# RYR1 (Ryanodine receptor 1), Sus scrofa

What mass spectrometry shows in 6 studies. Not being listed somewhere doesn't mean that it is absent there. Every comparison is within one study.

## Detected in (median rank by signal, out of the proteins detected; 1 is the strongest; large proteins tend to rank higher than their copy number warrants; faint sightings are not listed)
- skeletal muscle — #210 of 1900 (2 studies, 75 to 350)
- longissimus dorsi muscle — #380 of 5100 (1 study)
- vocal fold — #220 of 1600 (1 study)
- skeletal muscle — #210 of 780 (1 study)
- fermented sausage (Sus scrofa with Lactococcus lactis) — #440 of 1900 (1 study)

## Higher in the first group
- longissimus dorsi muscle of large-body Lijiang pigs; 6 months vs 0 months old, large-body Lijiang pigs: 4.9× (n=3)
- longissimus dorsi muscle of small-body Lijiang pigs; 6 months vs 0 months old, small-body Lijiang pigs: 3.7× (n=3)